**Protein composition of a high-molecular-weight microaggregate fraction from mouse brain lysates separated by hydrodynamic field flow fractionation [1-409 of 818]**

Brain lysates from mice were separated by hydrodynamic field flow fractionation, which sorts particles and protein assemblies by size. The seventh fraction, which holds large protein microaggregates, was analysed by label-free LC-MS/MS. The material combines sham-operated mice with mice whose brain lymphatic drainage was impaired by surgical ligation, a model used to study how poor waste clearance affects proteostasis.

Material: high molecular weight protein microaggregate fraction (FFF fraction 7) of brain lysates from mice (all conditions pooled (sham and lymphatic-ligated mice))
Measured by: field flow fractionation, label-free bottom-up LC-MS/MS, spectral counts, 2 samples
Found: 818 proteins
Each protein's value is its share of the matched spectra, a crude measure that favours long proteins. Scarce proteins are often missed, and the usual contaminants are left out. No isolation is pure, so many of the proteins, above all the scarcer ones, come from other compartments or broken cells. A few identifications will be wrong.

Symbol	Name	Abundance (%)	Found in
Syn1	Synapsin-1	2.5	2/2
Dpysl2	Dihydropyrimidinase-related protein 2	2.1	2/2
Glud1	Glutamate dehydrogenase 1, mitochondrial	1.8	2/2
Sptan1	Spna2 protein	1.4	2/2
Tubb4b	Tubulin beta-4B chain	1.3	2/2
Pkm	Pyruvate kinase PKM	1.3	2/2
Ckmt1	Creatine kinase	1.2	2/2
Tnr	Tenascin-R	1.2	2/2
Tuba1a	Tubulin alpha-1A chain	1.2	2/2
Ckb	Creatine kinase B-type	1.1	2/2
Syn2	Synapsin-2	1.1	2/2
Hapln1	Hyaluronan and proteoglycan link protein 1	0.97	2/2
Glul	Glutamine synthetase	0.95	2/2
Ncan	Neurocan core protein	0.92	2/2
Marcks	Myristoylated alanine-rich C-kinase substrate	0.9	2/2
Aldoc	Fructose-bisphosphate aldolase C	0.9	2/2
Aldoa	Fructose-bisphosphate aldolase A	0.9	2/2
Aldh5a1	Succinate-semialdehyde dehydrogenase, mitochondrial	0.89	2/2
Cnp	2',3'-cyclic-nucleotide 3'-phosphodiesterase	0.86	2/2
Map1a	Microtubule-associated protein 1A	0.84	2/2
Hsp90aa1	Heat shock protein HSP 90-alpha	0.83	2/2
Calm1/Calm2/Calm3	Calmodulin-1	0.8	2/2
Bcan	Brevican core protein	0.78	2/2
Atp1a3	Sodium/potassium-transporting ATPase subunit alpha-3	0.74	2/2
Nrcam	Neuronal cell adhesion molecule	0.68	2/2
Atp6v1b2	Vacuolar proton pump subunit B	0.66	2/2
Aco2	Aconitate hydratase, mitochondrial	0.66	2/2
Ppp3ca	Protein phosphatase 3 catalytic subunit alpha	0.64	2/2
Mbp	Myelin basic protein	0.64	2/2
Cs	Citrate synthase, mitochondrial	0.61	2/2
Actg1	Actin, cytoplasmic 2	0.6	2/2
Dld	Dihydrolipoyl dehydrogenase, mitochondrial	0.58	2/2
Dpysl3	Dihydropyrimidinase-related protein 3	0.58	2/2
Hspa9	Stress-70 protein, mitochondrial	0.57	2/2
Tkt	Transketolase	0.55	2/2
Hspa5	Endoplasmic reticulum chaperone BiP	0.54	2/2
Atp1a2	Sodium/potassium-transporting ATPase subunit alpha	0.53	2/2
Mdh2	Malate dehydrogenase, mitochondrial	0.51	2/2
Aldh7a1	Alpha-aminoadipic semialdehyde dehydrogenase	0.51	2/2
Atp5f1a	ATP synthase F(1) complex subunit alpha, mitochondrial	0.5	2/2
Ank2	Ankyrin-2	0.49	2/2
Basp1	Brain acid soluble protein 1	0.47	2/2
Ptprz1	Receptor-type tyrosine-protein phosphatase zeta	0.45	2/2
Eef2	Tr-type G domain-containing protein	0.42	2/2
Gm20390	Nucleoside diphosphate kinase	0.42	2/2
Dpysl5	Dihydropyrimidinase-related protein 5	0.41	2/2
Cltc	Clathrin heavy chain 1	0.4	2/2
Dpysl4	Dihydropyrimidinase-related protein 4	0.39	2/2
Cntn1	Contactin-1	0.38	2/2
Atp5f1b	ATP synthase F(1) complex catalytic subunit beta, mitochondrial	0.38	2/2
Lmna	Prelamin-A/C	0.37	2/2
Uba1	Ubiquitin-like modifier-activating enzyme 1	0.37	2/2
Gapdh	Glyceraldehyde-3-phosphate dehydrogenase	0.37	2/2
Eno1	Alpha-enolase	0.35	2/2
Eef1a2	Elongation factor 1-alpha 2	0.35	2/2
Actr3	Actin-related protein 3	0.34	2/2
Hexb	Beta-hexosaminidase subunit beta	0.34	2/2
Ap2a1	AP-2 complex subunit alpha-1	0.34	2/2
Ogdh	2-oxoglutarate dehydrogenase complex component E1	0.33	2/2
Acan	Aggrecan core protein	0.33	2/2
Vcp	Transitional endoplasmic reticulum ATPase	0.32	2/2
Ppp3r1	Calcineurin subunit B type 1	0.32	2/2
Stxbp1	Syntaxin-binding protein 1	0.32	2/2
Got2	Aspartate aminotransferase, mitochondrial	0.32	2/2
Mapk1	Mitogen-activated protein kinase 1	0.32	2/2
Q9CY06	GLOBIN domain-containing protein	0.31	2/2
Me1	NADP-dependent malic enzyme	0.3	2/2
Sptbn1	Spectrin beta chain, non-erythrocytic 1	0.3	2/2
Hspd1	60 kDa heat shock protein, mitochondrial	0.3	2/2
Ywhaz	14-3-3 protein zeta/delta	0.3	2/2
Prdx2	Peroxiredoxin-2	0.3	2/2
Stip1	Stress-induced-phosphoprotein 1	0.3	2/2
Hspa4	Heat shock 70 kDa protein 4	0.29	2/2
Pcsk1n	ProSAAS	0.29	2/2
Sh3gl2	Endophilin-A1	0.29	2/2
Pgk1	Phosphoglycerate kinase 1	0.28	2/2
Map2	Microtubule-associated protein 2	0.28	2/2
Mapt	Microtubule-associated protein tau	0.28	2/2
Pacsin1	Protein kinase C and casein kinase substrate in neurons protein 1	0.27	2/2
Hapln2	Hyaluronan and proteoglycan link protein 2	0.27	2/2
C1qbp	Complement component 1 Q subcomponent-binding protein, mitochondrial	0.27	2/2
Vcan	Versican core protein	0.27	2/2
Septin11	Septin-11	0.27	2/2
Atp1b1	Sodium/potassium-transporting ATPase subunit beta-1	0.27	2/2
Pabpc1	Polyadenylate-binding protein	0.26	2/2
Nsf	Vesicle-fusing ATPase	0.26	2/2
Cntn2	Contactin-2	0.26	2/2
Me3	NADP-dependent malic enzyme, mitochondrial	0.26	2/2
Gpi	Glucose-6-phosphate isomerase	0.26	2/2
Sgip1	SH3-containing GRB2-like protein 3-interacting protein 1	0.26	2/2
Prdx5	Peroxiredoxin-5, mitochondrial	0.26	2/2
Cat	Catalase	0.26	2/2
Ncam1	Neural cell adhesion molecule 1	0.25	2/2
Got1	Aspartate aminotransferase, cytoplasmic	0.25	2/2
Nt5dc3	5'-nucleotidase domain-containing protein 3	0.25	2/2
Nsfl1c	NSFL1 cofactor p47	0.25	2/2
Hapln4	Hyaluronan and proteoglycan link protein 4	0.25	2/2
Snd1	Staphylococcal nuclease domain-containing protein	0.25	2/2
Hsp90ab1	Heat shock protein HSP 90-beta	0.25	2/2
Fth1	Ferritin heavy chain	0.25	2/2
Cfl1	Cofilin-1	0.25	2/2
Map1b	Microtubule-associated protein 1B	0.24	2/2
Tpi1	Triosephosphate isomerase	0.24	2/2
Gdi2	Rab GDP dissociation inhibitor beta	0.24	2/2
Pafah1b1	Platelet-activating factor acetylhydrolase IB subunit beta	0.24	2/2
Dlg3	Disks large homolog 3	0.24	2/2
Ywhae	14-3-3 protein epsilon	0.23	2/2
Dnm1	Dynamin GTPase	0.23	2/2
Nmt1	Glycylpeptide N-tetradecanoyltransferase 1	0.23	2/2
Syt1	Synaptotagmin-1	0.23	2/2
Amph	Amphiphysin	0.23	2/2
Abat	4-aminobutyrate aminotransferase, mitochondrial	0.23	2/2
Tln2	Talin-2	0.23	2/2
Sirt2	NAD-dependent protein deacetylase sirtuin-2	0.23	2/2
Arpc2	Actin-related protein 2/3 complex subunit 2	0.22	2/2
Hbbt1	Beta-globin	0.22	1/2
Nherf1	Na(+)/H(+) exchange regulatory cofactor NHE-RF1	0.22	2/2
Ldhb	L-lactate dehydrogenase B chain	0.22	2/2
Uchl1	Ubiquitin carboxyl-terminal hydrolase	0.22	2/2
Add1	Alpha-adducin	0.22	2/2
Trim2	Tripartite motif-containing protein 2	0.22	2/2
Lap3	Cytosol aminopeptidase	0.21	2/2
Gstp1	Glutathione S-transferase P 1	0.21	2/2
Septin7	Septin	0.21	2/2
Ldha	L-lactate dehydrogenase A chain	0.21	2/2
Ctsd	Cathepsin D	0.2	2/2
Phyhip	Phytanoyl-CoA hydroxylase-interacting protein	0.2	2/2
Lmnb2	Lamin-B2	0.2	2/2
Gnb1	Guanine nucleotide-binding protein G(I)/G(S)/G(T) subunit beta-1	0.2	2/2
Cplx1	Complexin-1	0.2	2/2
Plp1	Myelin proteolipid protein	0.2	2/2
Atp5pd	ATP synthase peripheral stalk subunit d, mitochondrial	0.2	2/2
Psma1	Proteasome subunit alpha type-1	0.2	2/2
Pdia3	Protein disulfide-isomerase A3	0.2	2/2
Aldh1l1	Cytosolic 10-formyltetrahydrofolate dehydrogenase	0.2	2/2
Prdx1	Peroxiredoxin-1	0.19	2/2
Eno2	Gamma-enolase	0.19	2/2
Septin2	Septin-2	0.19	2/2
Naca	Nascent polypeptide-associated complex subunit alpha, muscle-specific form	0.19	2/2
Hexa	Beta-hexosaminidase subunit alpha	0.19	2/2
Gfap	Glial fibrillary acidic protein	0.19	2/2
Ezr	FERM domain-containing protein	0.19	2/2
Ahcyl1	S-adenosylhomocysteine hydrolase-like protein 1	0.18	2/2
Idh3a	Isocitrate dehydrogenase [NAD] subunit alpha, mitochondrial	0.18	2/2
Gnao1	Guanine nucleotide-binding protein G(o) subunit alpha	0.18	2/2
Psma2	Proteasome subunit alpha type-2	0.18	2/2
Lmnb1	Lamin-B1	0.18	2/2
Gdi1	Rab GDP dissociation inhibitor alpha	0.18	2/2
Psma6	Proteasome subunit alpha type-6	0.18	2/2
Canx	Uncharacterized protein	0.18	2/2
Omg	Oligodendrocyte-myelin glycoprotein	0.18	2/2
Hspa4l	Heat shock 70 kDa protein 4L	0.18	2/2
Ndrg2	Protein NDRG2	0.17	2/2
Baiap2	BAR/IMD domain-containing adapter protein 2	0.17	2/2
Pebp1	Phosphatidylethanolamine-binding protein 1	0.17	2/2
Hnrnpk	Heterogeneous nuclear ribonucleoprotein K	0.17	2/2
Prdx6	Peroxiredoxin-6	0.17	2/2
Atp6v1a	V-type proton ATPase catalytic subunit A	0.17	2/2
Acat1	Acetyl-CoA acetyltransferase, mitochondrial	0.17	2/2
Actr2	Actin-related protein 2	0.17	2/2
Tubb3	Tubulin beta-3 chain	0.17	2/2
Map6	Microtubule-associated protein 6	0.16	2/2
Ap2b1	AP-2 complex subunit beta	0.16	2/2
Prdx3	Thioredoxin-dependent peroxide reductase, mitochondrial	0.16	2/2
Slc1a2	Excitatory amino acid transporter 2	0.16	2/2
Ppib	Peptidyl-prolyl cis-trans isomerase B	0.16	2/2
Dync1i2	Cytoplasmic dynein 1 intermediate chain 2	0.16	2/2
Eef1b	Elongation factor 1-beta	0.15	2/2
Ugp2	UTP--glucose-1-phosphate uridylyltransferase	0.15	2/2
Vcl	Vinculin	0.15	2/2
Oxr1	Oxidation resistance protein 1	0.15	2/2
Dlg1	Disks large homolog 1	0.15	2/2
Ak1	Adenylate kinase isoenzyme 1	0.15	2/2
Tubb2a	Tubulin beta-2A chain	0.15	2/2
Dlg2	Disks large homolog 2	0.15	2/2
Ywhab	14-3-3 protein beta/alpha	0.15	2/2
Hpcal1	Hippocalcin-like protein 1	0.15	2/2
Mdh1	Malate dehydrogenase	0.15	2/2
Gstm1	Glutathione S-transferase Mu 1	0.15	2/2
Plcb1	1-phosphatidylinositol 4,5-bisphosphate phosphodiesterase beta-1	0.15	2/2
Rtn1	Reticulon-1	0.15	2/2
Cplx2	Complexin-2	0.14	2/2
Stx1b	Syntaxin-1B	0.14	2/2
Echs1	Enoyl-CoA hydratase, mitochondrial	0.14	2/2
Atp1a1	Sodium/potassium-transporting ATPase subunit alpha-1	0.14	2/2
Uggt1	UDP-glucose:glycoprotein glucosyltransferase 1	0.14	2/2
Tpm3-rs7	Tropomyosin 3, related sequence 7	0.14	2/2
Sod2	Superoxide dismutase [Mn], mitochondrial	0.14	2/2
Atp5f1d	ATP synthase F(1) complex subunit delta, mitochondrial	0.14	2/2
Uqcrc1	Cytochrome b-c1 complex subunit 1, mitochondrial	0.14	2/2
Suclg1	Succinate--CoA ligase [ADP/GDP-forming] subunit alpha, mitochondrial	0.14	2/2
Tubb4a	Tubulin beta-4A chain	0.14	2/2
Psma3	Proteasome subunit alpha type-3	0.14	2/2
Psmb1	Proteasome subunit beta type-1	0.14	2/2
Cox5a	Cytochrome c oxidase subunit 5A, mitochondrial	0.14	2/2
Ywhag	14-3-3 protein gamma	0.14	2/2
Aldh1a1	Aldehyde dehydrogenase 1A1	0.13	2/2
Camk2a	Calcium/calmodulin-dependent protein kinase type II subunit alpha	0.13	2/2
Ptbp2	Polypyrimidine tract-binding protein 2	0.13	2/2
Acadl	Long-chain specific acyl-CoA dehydrogenase, mitochondrial	0.13	2/2
Ndufs1	NADH-ubiquinone oxidoreductase 75 kDa subunit, mitochondrial	0.13	2/2
Coro1c	Coronin-1C	0.13	2/2
Arpc1a	Actin-related protein 2/3 complex subunit 1A	0.13	2/2
Nptx1	Neuronal pentraxin-1	0.13	2/2
Tppp	Tubulin polymerization-promoting protein	0.13	2/2
Ganab	Neutral alpha-glucosidase AB	0.12	2/2
Slc25a4	ADP/ATP translocase 1	0.12	2/2
Dlst	Dihydrolipoyllysine-residue succinyltransferase component of 2-oxoglutarate dehydrogenase complex, mitochondrial	0.12	2/2
Hspa8	Uncharacterized protein	0.12	2/2
Rplp2	Large ribosomal subunit protein P2	0.12	2/2
Alb	Albumin	0.12	2/2
Psmb5	Proteasome subunit beta type-5	0.12	2/2
Prpf19	Pre-mRNA-processing factor 19	0.12	2/2
Idh2	Isocitrate dehydrogenase [NADP], mitochondrial	0.12	1/2
Bcas1	Breast carcinoma-amplified sequence 1 homolog	0.12	2/2
Atp2b2	Calcium-transporting ATPase	0.12	2/2
Rph3a	Rabphilin-3A	0.12	2/2
Hars1	Histidine--tRNA ligase, cytoplasmic	0.12	2/2
Dlat	Dihydrolipoyllysine-residue acetyltransferase component of pyruvate dehydrogenase complex, mitochondrial	0.12	2/2
Eif4b	Eukaryotic translation initiation factor 4B	0.12	2/2
Oxct1	Succinyl-CoA:3-ketoacid coenzyme A transferase 1, mitochondrial	0.11	2/2
Slc3a2	Amino acid transporter heavy chain SLC3A2	0.11	2/2
Septin8	Septin-8	0.11	2/2
Scrn1	Secernin-1	0.11	2/2
Snrpd2	Small nuclear ribonucleoprotein Sm D2	0.11	2/2
Sdha	Succinate dehydrogenase [ubiquinone] flavoprotein subunit, mitochondrial	0.11	2/2
Scg2	Secretogranin-2	0.11	2/2
Hpca	Neuron-specific calcium-binding protein hippocalcin	0.11	2/2
Hmgb1	High mobility group protein B1	0.11	2/2
Nudc	Nuclear migration protein nudC	0.11	1/2
Hsd17b4	Peroxisomal multifunctional enzyme type 2	0.11	2/2
Hspe1	10 kDa heat shock protein, mitochondrial	0.11	2/2
Erc1	ELKS/Rab6-interacting/CAST family member 1	0.11	2/2
Pdhb	Pyruvate dehydrogenase E1 component subunit beta, mitochondrial	0.11	2/2
Pip4k2a	PIPK domain-containing protein	0.11	2/2
Srsf1	Serine/arginine-rich splicing factor 1	0.11	2/2
Htra2	Serine protease HTRA2, mitochondrial	0.11	2/2
Dynll2	Dynein light chain 2, cytoplasmic	0.11	2/2
Acot7	Cytosolic acyl coenzyme A thioester hydrolase	0.11	2/2
Ddah1	N(G),N(G)-dimethylarginine dimethylaminohydrolase 1	0.11	2/2
Mag	Myelin-associated glycoprotein	0.1	2/2
Rac1	Ras-related C3 botulinum toxin substrate 1	0.1	2/2
Rab3a	Ras-related protein Rab-3A	0.1	2/2
Sfpq	Splicing factor, proline- and glutamine-rich	0.1	2/2
Wdr1	WD_REPEATS_REGION domain-containing protein	0.1	2/2
Me2	NAD-dependent malic enzyme, mitochondrial	0.1	2/2
Bsn	Protein bassoon	0.1	2/2
Nudt21	Cleavage and polyadenylation specificity factor subunit 5	0.1	2/2
Pak1	Non-specific serine/threonine protein kinase	0.1	2/2
Gap43	Neuromodulin	0.1	2/2
Arpc4	Actin-related protein 2/3 complex subunit 4	0.099	2/2
Cox6b1	Cytochrome c oxidase subunit 6B1	0.099	1/2
Qdpr	Dihydropteridine reductase	0.099	1/2
Psma4	Proteasome subunit alpha type-4	0.099	2/2
Snap91	Clathrin coat assembly protein AP180	0.099	2/2
Add2	Beta-adducin	0.097	2/2
Fubp1	Far upstream element-binding protein 1	0.097	1/2
Usp5	Ubiquitin carboxyl-terminal hydrolase 5	0.096	2/2
Vdac1	Non-selective voltage-gated ion channel VDAC1	0.094	2/2
Add3	Gamma-adducin	0.094	2/2
Epb41l2	Erythrocyte protein band 4.1-like 2	0.094	2/2
Igsf8	Immunoglobulin superfamily member 8	0.093	2/2
Synj1	Synaptojanin-1	0.092	2/2
Hnrnpa2b1	Heterogeneous nuclear ribonucleoproteins A2/B1	0.092	2/2
Acat2	Acetyl-CoA acetyltransferase, cytosolic	0.092	2/2
Septin6	Septin-6	0.092	2/2
Actn1	Alpha actinin 1a	0.091	2/2
Blmh	Bleomycin hydrolase	0.091	2/2
Pspc1	Paraspeckle component 1	0.091	2/2
Pafah1b2	Platelet-activating factor acetylhydrolase IB subunit alpha2	0.091	2/2
Psmb4	Proteasome subunit beta type-4	0.091	2/2
Fscn1	Fascin	0.09	2/2
Gm2663	Predicted gene 2663	0.09	2/2
Lin7c	Protein lin-7 homolog C	0.089	2/2
St13	Hsc70-interacting protein	0.089	2/2
Nova1	RNA-binding protein Nova-1	0.089	2/2
Nme1	Nucleoside diphosphate kinase A	0.089	2/2
Cpe	Carboxypeptidase E	0.088	2/2
Lrpap1	Alpha-2-macroglobulin receptor-associated protein	0.087	2/2
Prss3b	trypsin	0.086	2/2
Eps15l1	Epidermal growth factor receptor substrate 15-like 1	0.086	2/2
Psmb6	Proteasome subunit beta type-6	0.085	2/2
Clip2	CAP-Gly domain-containing linker protein 2	0.085	2/2
Ivd	Isovaleryl-CoA dehydrogenase, mitochondrial	0.084	2/2
Kctd12	BTB/POZ domain-containing protein KCTD12	0.084	2/2
Plcxd3	PI-PLC X domain-containing protein 3	0.084	2/2
Pa2g4	Proliferation-associated protein 2G4	0.084	2/2
Pclo	Protein piccolo	0.084	2/2
Rdx	Radixin	0.084	2/2
Tmod2	Tropomodulin-2	0.083	1/2
Ogdhl	Oxoglutarate dehydrogenase (succinyl-transferring)	0.083	2/2
Hibadh	3-hydroxyisobutyrate dehydrogenase, mitochondrial	0.082	2/2
Icam5	Intercellular adhesion molecule 5	0.081	2/2
Clta	Clathrin light chain	0.08	2/2
Coro1a	Coronin-1A	0.08	2/2
Pdia4	Protein disulfide-isomerase A4	0.08	2/2
Psmb2	Proteasome subunit beta type-2	0.079	2/2
Gripap1	GRIP1-associated protein 1	0.079	2/2
Grb2	Growth factor receptor-bound protein 2	0.078	2/2
Atp6v1f	V-type proton ATPase subunit F	0.077	2/2
Atp1b2	Sodium/potassium-transporting ATPase subunit beta-2	0.077	2/2
Ddb1	DNA damage-binding protein 1	0.077	2/2
Sec23a	Protein transport protein Sec23A	0.077	2/2
Cap1	Adenylyl cyclase-associated protein 1	0.076	2/2
Necap1	Adaptin ear-binding coat-associated protein 1	0.076	2/2
Mecr	Enoyl-[acyl-carrier-protein] reductase, mitochondrial	0.076	2/2
Ech1	Delta(3,5)-Delta(2,4)-dienoyl-CoA isomerase, mitochondrial	0.076	2/2
Anxa6	Annexin	0.075	2/2
Ppp2r1a	Serine/threonine-protein phosphatase 2A 65 kDa regulatory subunit A alpha isoform	0.075	2/2
Mpp6	Membrane protein, palmitoylated 6 (MAGUK p55 subfamily member 6)	0.074	2/2
Cntnap2	Contactin-associated protein-like 2	0.074	2/2
Ncald	Neurocalcin-delta	0.074	2/2
Snrnp70	U1 small nuclear ribonucleoprotein 70 kDa	0.074	2/2
Pld3	5'-3' exonuclease PLD3	0.072	2/2
Q3THE6	Ferritin	0.072	2/2
Rap1gds1	Rap1 GTPase-GDP dissociation stimulator 1	0.072	2/2
Slc25a3	Solute carrier family 25 member 3	0.071	2/2
Dlg4	Disks large homolog 4	0.071	2/2
Slc25a5	ADP/ATP translocase 2	0.071	2/2
Lrrc57	Leucine-rich repeat-containing protein 57	0.071	2/2
Bin1	Myc box-dependent-interacting protein 1	0.071	2/2
Epdr1	Mammalian ependymin-related protein 1	0.071	2/2
Itsn1	Intersectin-1	0.07	2/2
Pfn2	Profilin-2	0.07	2/2
Gabarapl2	Gamma-aminobutyric acid receptor-associated protein-like 2	0.07	2/2
Caskin1	Caskin-1	0.07	2/2
Nptxr	Neuronal pentraxin receptor	0.07	2/2
Gls	Glutaminase kidney isoform, mitochondrial	0.069	2/2
Tuba4a	Tubulin alpha chain	0.069	2/2
Ahcyl2	Putative adenosylhomocysteinase 3	0.069	2/2
Rhoa	Transforming protein RhoA	0.069	2/2
V9GZG5	Palmitoyltransferase GLUL	0.068	2/2
Hbb-bs	Beta-globin	0.067	1/2
Vsnl1	Visinin-like protein 1	0.066	2/2
Slc1a3	Excitatory amino acid transporter 1	0.066	2/2
Tppp3	Tubulin polymerization-promoting protein family member 3	0.066	2/2
Mccc2	Methylcrotonoyl-CoA carboxylase beta chain, mitochondrial	0.066	2/2
Eef1a1	Elongation factor 1-alpha 1	0.066	2/2
Cpne6	Copine-6	0.065	2/2
Pdha1	Pyruvate dehydrogenase E1 component subunit alpha, somatic form, mitochondrial	0.065	2/2
Calb2	Calretinin	0.065	2/2
Fus	RNA-binding protein FUS	0.064	2/2
Cap2	Adenylyl cyclase-associated protein 2	0.064	2/2
Arrb1	Beta-arrestin-1	0.064	2/2
Ppp1cb	Serine/threonine-protein phosphatase PP1-beta catalytic subunit	0.063	2/2
Psma5	Proteasome subunit alpha type-5	0.063	2/2
Atp5po	ATP synthase peripheral stalk subunit OSCP, mitochondrial	0.063	2/2
Cacybp	Calcyclin-binding protein	0.063	1/2
Psma7	Proteasome subunit alpha type-7	0.063	2/2
Eef1d	Elongation factor 1-delta	0.063	2/2
Hebp1	Heme-binding protein 1	0.063	2/2
Fkbp4	Peptidyl-prolyl cis-trans isomerase FKBP4	0.062	2/2
Prkcsh	Glucosidase 2 subunit beta	0.062	2/2
Ppa2	Inorganic pyrophosphatase 2, mitochondrial	0.062	2/2
Gpd2	Glycerol-3-phosphate dehydrogenase, mitochondrial	0.062	2/2
Ndufv1	NADH dehydrogenase [ubiquinone] flavoprotein 1, mitochondrial	0.061	2/2
Syncrip	Heterogeneous nuclear ribonucleoprotein Q	0.061	2/2
Hspa1l	Heat shock 70 kDa protein 1-like	0.06	2/2
Fgf12	Fibroblast growth factor 12	0.06	2/2
Msn	Moesin	0.06	2/2
Ncl	Nucleolin	0.06	2/2
Ykt6	Synaptobrevin homolog YKT6	0.059	2/2
Slc6a11	Sodium- and chloride-dependent GABA transporter 3	0.059	2/2
Gda	Guanine deaminase	0.059	2/2
Eif2s1	Eukaryotic translation initiation factor 2 subunit 1	0.058	2/2
Psmb3	Proteasome subunit beta type-3	0.058	2/2
Cend1	Cell cycle exit and neuronal differentiation protein 1	0.058	2/2
Apoe	Apolipoprotein E	0.058	2/2
Impdh2	Inosine-5'-monophosphate dehydrogenase 2	0.057	2/2
Rtn4	Reticulon-4	0.057	2/2
Tpm1	Tropomyosin alpha-1 chain	0.057	2/2
Tubb5	Tubulin beta-5 chain	0.057	2/2
Cmpk1	UMP-CMP kinase	0.057	2/2
Pacs1	Phosphofurin acidic cluster sorting protein 1	0.057	2/2
Hnrnpa3	Heterogeneous nuclear ribonucleoprotein A3	0.056	1/2
Erp29	Endoplasmic reticulum resident protein 29	0.056	2/2
Hk1	Hexokinase-1	0.055	2/2
Psd3	PH and SEC7 domain-containing protein 3	0.055	2/2
Homer3	Homer protein homolog 3	0.055	2/2
Cadm4	Cell adhesion molecule 4	0.055	2/2
Uqcrc2	Cytochrome b-c1 complex subunit 2, mitochondrial	0.055	2/2
Ran	GTP-binding nuclear protein Ran	0.055	2/2
Dctn2	Dynactin subunit 2	0.055	2/2
Asrgl1	Isoaspartyl peptidase/L-asparaginase	0.054	2/2
Snrpb/Snrpn	Small nuclear ribonucleoprotein-associated protein B	0.053	2/2
Fh	Fumarate hydratase, mitochondrial	0.053	2/2
Ahcy	Adenosylhomocysteinase	0.052	2/2
Taldo1	Transaldolase	0.052	2/2
Atp6v1d	V-type proton ATPase subunit D	0.052	2/2
Aldh2	Aldehyde dehydrogenase, mitochondrial	0.052	2/2
Acot9	Acyl-coenzyme A thioesterase 9, mitochondrial	0.052	2/2
Psmb7	Proteasome subunit beta type-7	0.051	2/2
Rap1gap	Rap1 GTPase-activating protein 1	0.051	2/2
Snca	Alpha-synuclein	0.051	2/2
Ank3	480-kDa ankyrinG	0.051	2/2
Atp5mg	ATP synthase F(0) complex subunit g, mitochondrial	0.05	2/2
Impa1	Inositol-1-monophosphatase	0.05	2/2
Gnb2	Guanine nucleotide-binding protein G(I)/G(S)/G(T) subunit beta-2	0.05	2/2
Septin5	Septin-5	0.05	2/2
Eef1g	Elongation factor 1-gamma	0.05	2/2
Pitpna	Phosphatidylinositol transfer protein alpha isoform	0.049	2/2
Setd7	Histone-lysine N-methyltransferase SETD7	0.049	2/2
Phf24	PHD finger protein 24	0.049	2/2
Ywhaq	14-3-3 protein theta	0.049	2/2
Ndufa4	Cytochrome c oxidase subunit NDUFA4	0.048	2/2
Septin3	Neuronal-specific septin-3	0.048	2/2
Cox5b	Cytochrome c oxidase subunit 5B, mitochondrial	0.048	2/2
Reep5	Receptor expression-enhancing protein	0.048	2/2
Ddx42	ATP-dependent RNA helicase DDX42	0.048	2/2

Alongside synapsins, tubulins, collapsin response mediator proteins and mitochondrial enzymes such as glutamate dehydrogenase, several large brain extracellular matrix components rank high: tenascin-R, link protein Hapln1, neurocan and brevican, all parts of perineuronal nets. This is a size-selected fraction rather than a whole-tissue extract, so large cytoskeletal, matrix and membrane-bound assemblies are expected to be over-represented relative to total brain.